## Danio rerio mt-co2, Cytochrome c oxidase subunit 2

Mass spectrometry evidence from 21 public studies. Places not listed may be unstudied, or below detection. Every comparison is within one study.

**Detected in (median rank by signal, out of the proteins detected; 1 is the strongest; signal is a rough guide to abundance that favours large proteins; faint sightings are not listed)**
- brain | #27 of 800 (1 study)
- larval trunk | #100 of 5700 (1 study)
- retina | #60 of 1300 (1 study)
- heart | #69 of 1200 (1 study)
- heart atrium | #91 of 830 (1 study)
- atrium | #240 of 5300 (1 study)
- ventricle | #230 of 5000 (1 study)
- tectum and habenula | #97 of 720 (1 study)
- telencephalon | #110 of 700 (1 study)
- eye | #230 of 2700 (1 study)
- medulla oblongata | #130 of 580 (1 study)
- liver | #290 of 3000 (2 studies, 160 to 410)
- PAC2 cells | #600 of 6400 (1 study)
- endothelial cells | #400 of 2000 (1 study)
- larva | #440 of 1300 (3 studies, 48 to 520)
- embryo | #1100 of 5700 (2 studies, 940 to 1300)
- testis | #590 of 1100 (1 study)
- sperm | #3000 of 4700 (1 study)

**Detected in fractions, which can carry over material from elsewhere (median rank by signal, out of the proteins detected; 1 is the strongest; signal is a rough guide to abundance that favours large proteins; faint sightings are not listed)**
- skeletal muscle, mitochondria | #40 of 1100 (1 study)
- brain, myelin | #61 of 480 (1 study)

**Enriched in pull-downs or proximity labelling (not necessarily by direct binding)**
- ventricles of adult zebrafish hearts | fully decellularized vs native whole ventricles | 3.4× (n=3)
- BONCAT (DBCO-agarose click) pull-downs from whole zebrafish larvae | AHA-labeled (4 mM, 48 h) vs unlabeled control | 4.3× (n=3)